# lsr2, Nucleoid-associated protein Lsr2 in Mycobacterium tuberculosis

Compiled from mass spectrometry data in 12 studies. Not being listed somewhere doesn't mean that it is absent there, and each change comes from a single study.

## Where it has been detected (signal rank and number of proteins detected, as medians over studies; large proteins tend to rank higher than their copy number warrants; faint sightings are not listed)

  cultured cells: no. 120 of 2000 (11 studies, middle half 36 to 160)

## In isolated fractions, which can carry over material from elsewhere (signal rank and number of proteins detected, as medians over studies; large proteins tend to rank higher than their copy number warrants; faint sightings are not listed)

  cultured cells, culture medium: no. 140 of 780 (1 study)

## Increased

  acid stress pH 4.5 vs pH 6.5 — culture filtrate of Mycobacterium tuberculosis clinical isolate S169 cultures — 2.5× (n=3)